# RHTO_04575, Asparaginyl-trna synthetase, Rhodotorula toruloides [M7WUY3]

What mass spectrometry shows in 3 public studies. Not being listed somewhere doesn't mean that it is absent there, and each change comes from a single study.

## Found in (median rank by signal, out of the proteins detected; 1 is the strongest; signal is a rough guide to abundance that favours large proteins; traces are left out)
• cultured cells	no. 720 of 2800 (3 studies, 390 to 820)

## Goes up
• adapted strain with 20 mmol/L H2O2 (171 h) vs parental strain without H2O2 (168 h), both in late stationary phase [Rhodotorula toruloides cells grown on xylose in batch bioreactors]: 1.7× (n=3)

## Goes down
• 120 h stationary phase vs 48 h exponential phase [Rhodotorula toruloides cells grown on xylose in batch bioreactors]: 1.6× (n=3)
• 168 h late stationary phase vs 48 h exponential phase [Rhodotorula toruloides cells grown on xylose in batch bioreactors]: 1.6× (n=3)